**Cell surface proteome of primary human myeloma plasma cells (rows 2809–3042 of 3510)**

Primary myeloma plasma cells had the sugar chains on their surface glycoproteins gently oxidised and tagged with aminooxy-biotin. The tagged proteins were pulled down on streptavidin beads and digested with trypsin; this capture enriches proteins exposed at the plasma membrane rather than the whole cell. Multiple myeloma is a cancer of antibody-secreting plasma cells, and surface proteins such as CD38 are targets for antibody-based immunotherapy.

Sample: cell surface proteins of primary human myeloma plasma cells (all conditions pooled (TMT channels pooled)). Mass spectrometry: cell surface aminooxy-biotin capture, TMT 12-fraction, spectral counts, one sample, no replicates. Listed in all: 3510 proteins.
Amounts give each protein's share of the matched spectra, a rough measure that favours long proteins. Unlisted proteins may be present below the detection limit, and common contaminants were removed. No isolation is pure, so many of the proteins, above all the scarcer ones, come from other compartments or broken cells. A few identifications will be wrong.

* CAPN7 (Calpain-7) — 63 ppm, usual location: nucleus
* DYNC1LI1 (Cytoplasmic dynein 1 light intermediate chain 1) — 63 ppm, usual location: cytoplasm and chromosome
* ADGRG1 (Adhesion G-protein coupled receptor G1) — 63 ppm, usual location: cell membrane and secreted
* CERT1 (Ceramide transfer protein) — 63 ppm, usual location: cytoplasm and Golgi
* TMEM184B (Transmembrane protein 184B) — 63 ppm, usual location: membrane
* ARIH1 (E3 ubiquitin-protein ligase ARIH1) — 63 ppm, usual location: cytoplasm and nucleus
* TELO2 (Telomere length regulation protein TEL2 homolog) — 63 ppm, usual location: cytoplasm and membrane
* NOC2L (Nucleolar complex protein 2 homolog) — 63 ppm, usual location: nucleus and nucleoplasm
* PTRH2 (Peptidyl-tRNA hydrolase 2, mitochondrial) — 63 ppm, usual location: mitochondrion
* SIGLEC9 (Sialic acid-binding Ig-like lectin 9) — 63 ppm, usual location: membrane
* ANP32A (Acidic leucine-rich nuclear phosphoprotein 32 family member A) — 63 ppm, usual location: nucleus and cytoplasm
* FAM25BP (Putative protein FAM25BP) — 63 ppm
* RPL29 (Large ribosomal subunit protein eL29) — 63 ppm, usual location: cytoplasm
* SCAMP2 (Secretory carrier-associated membrane protein 2) — 63 ppm, usual location: Golgi and recycling endosome membrane
* PFN2 (Profilin-2) — 63 ppm, usual location: cytoplasm and cytoskeleton
* SSTR3 (Somatostatin receptor type 3) — 63 ppm, usual location: cell membrane
* GRN (Progranulin) — 63 ppm, usual location: secreted and lysosome
* HMGB2 (High mobility group protein B2) — 63 ppm, usual location: nucleus and chromosome
* COX7C (Cytochrome c oxidase subunit 7C, mitochondrial) — 63 ppm, usual location: mitochondrion
* MS4A1 (B-lymphocyte antigen CD20) — 63 ppm, usual location: cell membrane
* NGFR (Tumor necrosis factor receptor superfamily member 16) — 63 ppm, usual location: cell membrane and cytoplasm
* UQCRH (Cytochrome b-c1 complex subunit 6, mitochondrial) — 63 ppm, usual location: mitochondrion
* CTSB (Cathepsin B) — 63 ppm, usual location: lysosome and melanosome
* CD2 (T-cell surface antigen CD2) — 63 ppm, usual location: cell membrane
* A1BG (Alpha-1B-glycoprotein) — 63 ppm, usual location: secreted
* CD8A (T-cell surface glycoprotein CD8 alpha chain) — 63 ppm, usual location: cell membrane and secreted
* ATP5MG (ATP synthase F(0) complex subunit g, mitochondrial) — 63 ppm, usual location: mitochondrion
* SLC19A2 (Thiamine transporter 1) — 63 ppm, usual location: cell membrane
* SLC31A1 (High affinity copper uptake protein 1) — 63 ppm, usual location: cell membrane and early endosome membrane
* BCAT2 (Branched-chain-amino-acid aminotransferase, mitochondrial) — 63 ppm, usual location: mitochondrion
* EIF3D (Eukaryotic translation initiation factor 3 subunit D) — 63 ppm, usual location: cytoplasm
* PRPF38A (Pre-mRNA-splicing factor 38A) — 63 ppm, usual location: nucleus
* SLC15A4 (Solute carrier family 15 member 4) — 63 ppm, usual location: lysosome and endosome membrane
* CSGALNACT2 (Chondroitin sulfate N-acetylgalactosaminyltransferase 2) — 63 ppm, usual location: Golgi
* B3GAT3 (Galactosylgalactosylxylosylprotein 3-beta-glucuronosyltransferase 3) — 63 ppm, usual location: Golgi
* HLA-DOB (HLA class II histocompatibility antigen, DO beta chain) — 63 ppm, usual location: endosome membrane and lysosome
* BCKDHA (2-oxoisovalerate dehydrogenase subunit alpha, mitochondrial) — 63 ppm, usual location: mitochondrion
* ESD (S-formylglutathione hydrolase) — 63 ppm, usual location: cytoplasm and cytoplasmic vesicle
* CLTB (Clathrin light chain B) — 63 ppm, usual location: cytoplasmic vesicle membrane and membrane
* COL1A2 (Collagen alpha-2(I) chain) — 63 ppm, usual location: secreted and extracellular space
* APRT (Adenine phosphoribosyltransferase) — 63 ppm, usual location: cytoplasm
* FCER2 (Low affinity immunoglobulin epsilon Fc receptor) — 63 ppm, usual location: cell membrane and secreted
* EIF4E (Eukaryotic translation initiation factor 4E) — 63 ppm, usual location: cytoplasm and p-body
* SERPIND1 (Heparin cofactor 2) — 63 ppm
* HMGCR (3-hydroxy-3-methylglutaryl-coenzyme A reductase) — 63 ppm, usual location: endoplasmic reticulum and peroxisome
* PIGR (Polymeric immunoglobulin receptor) — 63 ppm, usual location: cell membrane and secreted
* CST3 (Cystatin-C) — 63 ppm, usual location: secreted
* TIMP1 (Metalloproteinase inhibitor 1) — 63 ppm, usual location: secreted
* AGT (Angiotensinogen) — 63 ppm, usual location: secreted
* CA2 (Carbonic anhydrase 2) — 63 ppm, usual location: cytoplasm and cell membrane
* HPRT1 (Hypoxanthine-guanine phosphoribosyltransferase) — 63 ppm, usual location: cytoplasm
* CDS2 (Phosphatidate cytidylyltransferase 2) — 63 ppm, usual location: endoplasmic reticulum
* LARGE1 (Xylosyl- and glucuronyltransferase LARGE1) — 63 ppm, usual location: Golgi
* TNFAIP8 (Tumor necrosis factor alpha-induced protein 8) — 63 ppm, usual location: cytoplasm
* LYPLA2 (Acyl-protein thioesterase 2) — 63 ppm, usual location: cytoplasm
* FARS2 (Phenylalanine--tRNA ligase, mitochondrial) — 63 ppm, usual location: mitochondrion
* FOLR2 (Folate receptor beta) — 63 ppm, usual location: cell membrane and secreted
* MGMT (Methylated-DNA--protein-cysteine methyltransferase) — 63 ppm, usual location: nucleus
* TSHR (Thyrotropin receptor) — 63 ppm, usual location: cell membrane and basolateral cell membrane
* PPIF (Peptidyl-prolyl cis-trans isomerase F, mitochondrial) — 63 ppm, usual location: mitochondrion
* RBMX (RNA-binding motif protein, X chromosome) — 63 ppm, usual location: nucleus
* FDFT1 (Squalene synthase) — 63 ppm, usual location: endoplasmic reticulum
* SRP14 (Signal recognition particle 14 kDa protein) — 63 ppm, usual location: cytoplasm
* GNL1 (Guanine nucleotide-binding protein-like 1) — 63 ppm
* PPM1A (Protein phosphatase 1A) — 63 ppm, usual location: nucleus and cytoplasm
* RYK (Tyrosine-protein kinase RYK) — 63 ppm, usual location: membrane and nucleus
* MCM5 (DNA replication licensing factor MCM5) — 63 ppm, usual location: nucleus and chromosome
* STX2 (Syntaxin-2) — 63 ppm, usual location: membrane
* NMT1 (Glycylpeptide N-tetradecanoyltransferase 1) — 63 ppm, usual location: cytoplasm and cytosol
* PML (Protein PML) — 63 ppm, usual location: nucleus and nucleoplasm
* FAH (Fumarylacetoacetase) — 63 ppm
* S100A2 (Protein S100-A2) — 63 ppm
* RPA1 (Replication protein A 70 kDa DNA-binding subunit) — 63 ppm, usual location: nucleus and pml body
* CTSS (Cathepsin S) — 63 ppm, usual location: lysosome and secreted
* MPST (3-mercaptopyruvate sulfurtransferase) — 63 ppm, usual location: cytoplasm and mitochondrion
* RAB6A (Ras-related protein Rab-6A) — 63 ppm, usual location: Golgi and cytoplasmic vesicle
* BTF3 (Transcription factor BTF3) — 63 ppm, usual location: cytoplasm and nucleus
* HLA-DPA1 (HLA class II histocompatibility antigen, DP alpha 1 chain) — 63 ppm, usual location: cell membrane and endoplasmic reticulum
* IL1RN (Interleukin-1 receptor antagonist protein) — 63 ppm, usual location: secreted and cytoplasm
* TMEM11 (Transmembrane protein 11, mitochondrial) — 63 ppm, usual location: mitochondrion
* ATG7 (Ubiquitin-like modifier-activating enzyme ATG7) — 63 ppm, usual location: cytoplasm and preautophagosomal structure
* UGT2B17 (UDP-glucuronosyltransferase 2B17) — 63 ppm, usual location: endoplasmic reticulum
* USP8 (Ubiquitin carboxyl-terminal hydrolase 8) — 63 ppm, usual location: cytoplasm and nucleus
* TIPRL (TIP41-like protein) — 63 ppm, usual location: cytoplasm
* SLC4A4 (Electrogenic sodium bicarbonate cotransporter 1) — 63 ppm, usual location: basolateral cell membrane and cell membrane
* OSBPL11 (Oxysterol-binding protein-related protein 11) — 63 ppm, usual location: late endosome membrane and Golgi
* EFHD2 (EF-hand domain-containing protein D2) — 63 ppm, usual location: membrane raft
* PIP4K2C (Phosphatidylinositol 5-phosphate 4-kinase type-2 gamma) — 63 ppm, usual location: endoplasmic reticulum and cytoplasm
* ACVR1C (Activin receptor type-1C) — 63 ppm, usual location: membrane
* DOCK4 (Dedicator of cytokinesis protein 4) — 63 ppm, usual location: cell membrane and cell projection
* PKHD1L1 (Fibrocystin-L) — 63 ppm, usual location: membrane and cell projection
* RAB30 (Ras-related protein Rab-30) — 63 ppm, usual location: membrane and Golgi
* EFTUD2 (116 kDa U5 small nuclear ribonucleoprotein component) — 63 ppm, usual location: nucleus
* ARF6 (ADP-ribosylation factor 6) — 63 ppm, usual location: cytoplasm and cytosol
* TUBB6 (Tubulin beta-6 chain) — 63 ppm, usual location: cytoplasm and cytoskeleton
* CAND2 (Cullin-associated NEDD8-dissociated protein 2) — 63 ppm, usual location: nucleus
* EHBP1 (EH domain-binding protein 1) — 63 ppm, usual location: cytoplasm and membrane
* LRIG3 (Leucine-rich repeats and immunoglobulin-like domains protein 3) — 63 ppm, usual location: cell membrane and cytoplasmic vesicle membrane
* HDGFL2 (Hepatoma-derived growth factor-related protein 2) — 63 ppm, usual location: nucleus and cytoplasm
* STK39 (STE20/SPS1-related proline-alanine-rich protein kinase) — 63 ppm, usual location: cytoplasm and nucleus
* VAV3 (Guanine nucleotide exchange factor VAV3) — 63 ppm
* PPFIA3 (Liprin-alpha-3) — 63 ppm, usual location: cytoplasm and cytoplasmic vesicle
* MFN2 (Mitofusin-2) — 63 ppm, usual location: mitochondrion
* RHOQ (Rho-related GTP-binding protein RhoQ) — 63 ppm, usual location: cytoplasm and cell membrane
* NKAP (NF-kappa-B-activating protein) — 63 ppm, usual location: nucleus
* C1orf226 (Uncharacterized protein C1orf226) — 63 ppm
* PRRT4 (Proline-rich transmembrane protein 4) — 63 ppm, usual location: membrane
* NDUFS8 (NADH dehydrogenase [ubiquinone] iron-sulfur protein 8, mitochondrial) — 63 ppm, usual location: mitochondrion
* AKR1B10 (Aldo-keto reductase family 1 member B10) — 63 ppm, usual location: lysosome and secreted
* ERN1 (Serine/threonine-protein kinase/endoribonuclease IRE1) — 63 ppm, usual location: endoplasmic reticulum
* TULP3 (Tubby-related protein 3) — 63 ppm, usual location: nucleus and cell membrane
* NDUFS7 (NADH dehydrogenase [ubiquinone] iron-sulfur protein 7, mitochondrial) — 63 ppm, usual location: mitochondrion
* DNAJB6 (DnaJ homolog subfamily B member 6) — 63 ppm, usual location: cytoplasm and perinuclear region
* PPP6R2 (Serine/threonine-protein phosphatase 6 regulatory subunit 2) — 63 ppm, usual location: cytoplasm
* SDC3 (Syndecan-3) — 63 ppm, usual location: cell membrane
* CYTIP (Cytohesin-interacting protein) — 63 ppm, usual location: cytoplasm and early endosome
* OGA (Protein O-GlcNAcase) — 63 ppm, usual location: nucleus and cytoplasm
* DHX16 (Pre-mRNA-splicing factor ATP-dependent RNA helicase DHX16) — 63 ppm, usual location: nucleus and nucleoplasm
* SCO2 (Protein SCO2 homolog, mitochondrial) — 63 ppm, usual location: mitochondrion
* PSMD14 (26S proteasome non-ATPase regulatory subunit 14) — 63 ppm
* SGTA (Small glutamine-rich tetratricopeptide repeat-containing protein alpha) — 63 ppm, usual location: cytoplasm and nucleus
* IPO8 (Importin-8) — 63 ppm, usual location: cytoplasm and nucleus
* PMM2 (Phosphomannomutase 2) — 63 ppm, usual location: cytoplasm
* OGT (UDP-N-acetylglucosamine--peptide N-acetylglucosaminyltransferase 110 kDa subunit) — 63 ppm, usual location: nucleus and cytoplasm
* SPTLC2 (Serine palmitoyltransferase 2) — 63 ppm, usual location: endoplasmic reticulum
* ZNF185 (Zinc finger protein 185) — 63 ppm, usual location: cytoplasm and cytoskeleton
* PRORP (Mitochondrial ribonuclease P catalytic subunit) — 63 ppm, usual location: mitochondrion
* EIF1AY (Eukaryotic translation initiation factor 1A, Y-chromosomal) — 63 ppm, usual location: cytoplasm
* KPNA4 (Importin subunit alpha-3) — 63 ppm, usual location: cytoplasm and nucleus
* RPL13A (Large ribosomal subunit protein uL13) — 63 ppm, usual location: cytoplasm
* CTSV (Cathepsin L2) — 63 ppm, usual location: lysosome
* NAA10 (N-alpha-acetyltransferase 10) — 63 ppm, usual location: cytoplasm and nucleus
* SPECC1 (Cytospin-B) — 63 ppm, usual location: nucleus and membrane
* DENND1B (DENN domain-containing protein 1B) — 63 ppm, usual location: cytoplasm and cytosol
* LLGL2 (LLGL scribble cell polarity complex component 2) — 63 ppm, usual location: cytoplasm
* RINT1 (RAD50-interacting protein 1) — 63 ppm, usual location: cytoplasm and endoplasmic reticulum
* MCTP2 (Multiple C2 and transmembrane domain-containing protein 2) — 63 ppm, usual location: membrane
* PEAR1 (Platelet endothelial aggregation receptor 1) — 63 ppm, usual location: cell membrane and cell projection
* VPS53 (Vacuolar protein sorting-associated protein 53 homolog) — 63 ppm, usual location: Golgi and endosome membrane
* HECTD3 (E3 ubiquitin-protein ligase HECTD3) — 63 ppm, usual location: cytoplasm and perinuclear region
* NUP188 (Nucleoporin NUP188) — 63 ppm, usual location: nucleus and nuclear pore complex
* CALHM6 (Calcium homeostasis modulator protein 6) — 63 ppm, usual location: cell membrane
* FASTKD1 (FAST kinase domain-containing protein 1, mitochondrial) — 63 ppm, usual location: mitochondrion
* PACS1 (Phosphofurin acidic cluster sorting protein 1) — 63 ppm, usual location: Golgi
* ALG11 (GDP-Man:Man(3)GlcNAc(2)-PP-Dol alpha-1,2-mannosyltransferase) — 63 ppm, usual location: endoplasmic reticulum
* TSR1 (Pre-rRNA-processing protein TSR1 homolog) — 63 ppm, usual location: nucleus and nucleolus
* ECM1 (Extracellular matrix protein 1) — 63 ppm, usual location: secreted and extracellular space
* UAP1 (UDP-N-acetylhexosamine pyrophosphorylase) — 63 ppm, usual location: cytoplasm and cytosol
* CCDC6 (Coiled-coil domain-containing protein 6) — 63 ppm, usual location: cytoplasm and cytoskeleton
* LTB4R (Leukotriene B4 receptor 1) — 63 ppm, usual location: cell membrane
* SLMAP (Sarcolemmal membrane-associated protein) — 63 ppm, usual location: cell membrane and sarcolemma
* IRF3 (Interferon regulatory factor 3) — 63 ppm, usual location: cytoplasm and nucleus
* SLC29A2 (Equilibrative nucleoside transporter 2) — 63 ppm, usual location: apical cell membrane and basolateral cell membrane
* RSBN1L (Lysine-specific demethylase RSBN1L) — 63 ppm, usual location: nucleus
* NBEAL2 (Neurobeachin-like protein 2) — 63 ppm, usual location: endoplasmic reticulum
* SNW1 (SNW domain-containing protein 1) — 63 ppm, usual location: nucleus
* MTREX (Exosome RNA helicase MTR4) — 63 ppm, usual location: nucleus and nucleoplasm
* RHOT1 (Mitochondrial Rho GTPase 1) — 63 ppm, usual location: mitochondrion
* CCAR1 (Cell division cycle and apoptosis regulator protein 1) — 63 ppm, usual location: cytoplasm and perinuclear region
* SULF2 (Extracellular sulfatase Sulf-2) — 63 ppm, usual location: endoplasmic reticulum and Golgi
* NOP9 (Nucleolar protein 9) — 63 ppm
* SPART (Spartin) — 63 ppm, usual location: cytoplasm and midbody
* NDUFAF2 (NADH dehydrogenase [ubiquinone] 1 alpha subcomplex assembly factor 2) — 63 ppm, usual location: mitochondrion
* ABHD12 (Lysophosphatidylserine lipase ABHD12) — 63 ppm, usual location: endoplasmic reticulum
* CBARP (Voltage-dependent calcium channel beta subunit-associated regulatory protein) — 63 ppm, usual location: cytoplasmic vesicle and secretory vesicle
* CHCHD4 (Mitochondrial intermembrane space import and assembly protein 40) — 63 ppm, usual location: mitochondrion
* SYVN1 (E3 ubiquitin-protein ligase synoviolin) — 63 ppm, usual location: endoplasmic reticulum
* ALDH16A1 (Aldehyde dehydrogenase family 16 member A1) — 63 ppm
* GALNT5 (Polypeptide N-acetylgalactosaminyltransferase 5) — 63 ppm, usual location: Golgi
* SPRED2 (Sprouty-related, EVH1 domain-containing protein 2) — 63 ppm, usual location: cell membrane and cytoplasmic vesicle
* KIF21A (Kinesin-like protein KIF21A) — 63 ppm, usual location: cytoplasm and cytoskeleton
* DENND4A (C-myc promoter-binding protein) — 63 ppm, usual location: nucleus
* CHST15 (Carbohydrate sulfotransferase 15) — 63 ppm, usual location: Golgi
* FASTKD5 (FAST kinase domain-containing protein 5, mitochondrial) — 63 ppm, usual location: mitochondrion
* UNC13D (Protein unc-13 homolog D) — 63 ppm, usual location: cytoplasm and membrane
* TOM1L2 (TOM1-like protein 2) — 63 ppm
* DENND5B (DENN domain-containing protein 5B) — 63 ppm, usual location: membrane
* GIT2 (ARF GTPase-activating protein GIT2) — 63 ppm
* Q6ZSR9 (Uncharacterized protein FLJ45252) — 63 ppm
* DYNC1I2 (Cytoplasmic dynein 1 intermediate chain 2) — 63 ppm, usual location: cytoplasm and cytoskeleton
* RPL11 (Large ribosomal subunit protein uL5) — 63 ppm, usual location: nucleus and nucleolus
* RPS29 (Small ribosomal subunit protein uS14) — 63 ppm, usual location: cytoplasm and cytosol
* COPZ1 (Coatomer subunit zeta-1) — 63 ppm, usual location: cytoplasm and Golgi
* LYZ (Lysozyme C) — 63 ppm, usual location: secreted
* RPL15 (Large ribosomal subunit protein eL15) — 63 ppm, usual location: cytoplasm
* RAP2B (Ras-related protein Rap-2b) — 63 ppm, usual location: recycling endosome membrane
* RRP1 (Ribosomal RNA processing protein 1 homolog A) — 63 ppm, usual location: nucleus and nucleolus
* NDUFV3 (NADH dehydrogenase [ubiquinone] flavoprotein 3, mitochondrial) — 63 ppm, usual location: mitochondrion
* SNU13 (NHP2-like protein 1) — 63 ppm, usual location: nucleus and nucleolus
* HCCS (Holocytochrome c-type synthase) — 63 ppm, usual location: mitochondrion and membrane
* ARFIP1 (Arfaptin-1) — 63 ppm, usual location: Golgi
* UBE2V1 (Ubiquitin-conjugating enzyme E2 variant 1) — 63 ppm, usual location: nucleus
* VAMP7 (Vesicle-associated membrane protein 7) — 63 ppm, usual location: cytoplasmic vesicle and secretory vesicle membrane
* SSR4 (Translocon-associated protein subunit delta) — 63 ppm, usual location: endoplasmic reticulum
* BLK (Tyrosine-protein kinase Blk) — 63 ppm, usual location: cell membrane
* FXR1 (RNA-binding protein FXR1) — 63 ppm, usual location: cytoplasm and cytoplasmic ribonucleoprotein granule
* BCAM (Basal cell adhesion molecule) — 63 ppm, usual location: cell membrane
* METAP2 (Methionine aminopeptidase 2) — 63 ppm, usual location: cytoplasm
* ALDH7A1 (Alpha-aminoadipic semialdehyde dehydrogenase) — 63 ppm, usual location: cytoplasm and cytosol
* CSNK1A1 (Casein kinase I isoform alpha) — 63 ppm, usual location: cytoplasm and cytoskeleton
* MTIF2 (Translation initiation factor IF-2, mitochondrial) — 63 ppm, usual location: mitochondrion
* TSFM (Elongation factor Ts, mitochondrial) — 63 ppm, usual location: mitochondrion
* SNRPD2 (Small nuclear ribonucleoprotein Sm D2) — 63 ppm, usual location: cytoplasm and cytosol
* MICU2 (Calcium uptake protein 2, mitochondrial) — 63 ppm, usual location: mitochondrion
* RPL36A (Large ribosomal subunit protein eL42) — 63 ppm, usual location: cytoplasm
* SRSF9 (Serine/arginine-rich splicing factor 9) — 63 ppm, usual location: nucleus
* KCNMA1 (Calcium-activated potassium channel subunit alpha-1) — 63 ppm, usual location: cell membrane
* FCHO2 (F-BAR domain only protein 2) — 63 ppm, usual location: membrane and clathrin-coated pit
* PURA (Transcriptional activator protein Pur-alpha) — 63 ppm, usual location: nucleus
* SF3A3 (Splicing factor 3A subunit 3) — 63 ppm, usual location: nucleus
* IRAG2 (Inositol 1,4,5-triphosphate receptor associated 2) — 63 ppm, usual location: cytoplasm and endoplasmic reticulum
* TRAF2 (TNF receptor-associated factor 2) — 63 ppm, usual location: cytoplasm
* WASHC5 (WASH complex subunit 5) — 63 ppm, usual location: cytoplasm and cytosol
* STK4 (Serine/threonine-protein kinase 4) — 63 ppm, usual location: cytoplasm and nucleus
* MTAP (S-methyl-5'-thioadenosine phosphorylase) — 63 ppm, usual location: cytoplasm and nucleus
* MYO1E (Unconventional myosin-Ie) — 63 ppm, usual location: cytoplasm and cytoskeleton
* PPID (Peptidyl-prolyl cis-trans isomerase D) — 63 ppm, usual location: cytoplasm and nucleus
* REEP5 (Receptor expression-enhancing protein 5) — 63 ppm, usual location: endoplasmic reticulum and sarcoplasmic reticulum membrane
* KHDRBS1 (KH domain-containing, RNA-binding, signal transduction-associated protein 1) — 63 ppm, usual location: nucleus and cytoplasm
* C1QBP (Complement component 1 Q subcomponent-binding protein, mitochondrial) — 63 ppm, usual location: mitochondrion and nucleus
* GALK2 (N-acetylgalactosamine kinase) — 63 ppm
* IL5RA (Interleukin-5 receptor subunit alpha) — 63 ppm, usual location: membrane
* SET (Protein SET) — 63 ppm, usual location: cytoplasm and cytosol
* ARHGAP1 (Rho GTPase-activating protein 1) — 63 ppm, usual location: cytoplasm
* FKBP3 (Peptidyl-prolyl cis-trans isomerase FKBP3) — 63 ppm, usual location: nucleus
* SORD (Sorbitol dehydrogenase) — 63 ppm, usual location: mitochondrion and cell projection
* LMF1 (Lipase maturation factor 1) — 47 ppm, usual location: endoplasmic reticulum
* PKP2 (Plakophilin-2) — 47 ppm, usual location: nucleus and cell junction
* WDR77 (Methylosome protein WDR77) — 47 ppm, usual location: nucleus and cytoplasm
* AARSD1 (Alanyl-tRNA editing protein Aarsd1) — 47 ppm, usual location: cytoplasm
* TXNDC17 (Thioredoxin domain-containing protein 17) — 47 ppm, usual location: cytoplasm
* COPS4 (COP9 signalosome complex subunit 4) — 47 ppm, usual location: cytoplasm and nucleus
* TBCD (Tubulin-specific chaperone D) — 47 ppm, usual location: cell junction and tight junction
* DHRS4 (Dehydrogenase/reductase SDR family member 4) — 47 ppm, usual location: peroxisome and nucleus